Arabidopsis thaliana PP2A3 Serine/threonine-protein phosphatase PP2A-3 catalytic subunit [Q07100]

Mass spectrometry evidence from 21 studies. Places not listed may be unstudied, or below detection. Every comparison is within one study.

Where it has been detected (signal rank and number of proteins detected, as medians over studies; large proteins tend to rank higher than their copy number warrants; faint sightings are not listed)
- whole plant | rank 880 of 4300 (2 studies, 790 to 970)
- leaf | rank 1200 of 3700 (3 studies, 930 to 2500)
- embryo | rank 1000 of 1900 (1 study)
- seedling | rank 1700 of 4300 (6 studies, 920 to 2900)
- root | rank 2200 of 7100 (4 studies, 800 to 2600)
- rosette | rank 2400 of 4600 (2 studies, 2300 to 2500)
- leaf epidermis | rank 2300 of 3700 (1 study)
- leaf epidermis (Arabidopsis thaliana with Fusarium graminearum) | rank 2400 of 3600 (1 study)
- shoot | rank 3000 of 4400 (3 studies, 870 to 3200)

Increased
- Cvi-0 vs Col-0, imbibed seeds, monosomal fraction — seeds of Arabidopsis thaliana accession Cvi-0 vs seeds of Arabidopsis thaliana accession Col-0 — 2.6x (n=3)
- nitrogen starvation vs control with nitrogen, in atg5 knockout — Arabidopsis thaliana plants — 1.6x (n=4)
- nitrogen starvation vs control with nitrogen, in atg7 knockout — Arabidopsis thaliana plants — 1.7x (n=4)
- nitrogen starvation vs control with nitrogen, in atg8 nine-gene mutant — Arabidopsis thaliana plants — 1.5x (n=4)